**LDBPK_365620 – NADH dehydrogenase, putative, Leishmania donovani**

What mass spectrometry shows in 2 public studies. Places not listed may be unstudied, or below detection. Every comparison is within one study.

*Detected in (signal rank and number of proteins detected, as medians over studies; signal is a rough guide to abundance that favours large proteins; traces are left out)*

  cultured cells  #650 of 5800 (2 studies, 600 to 700)

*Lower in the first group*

  Leishmania donovani ornithine decarboxylase deletion (del-odc) promastigotes; 24 h putrescine starvation vs putrescine-supplemented 0 h: 1.4x (n=3)
  Leishmania donovani ornithine decarboxylase deletion (del-odc) promastigotes; 48 h putrescine starvation vs putrescine-supplemented 0 h: 1.8x (n=3)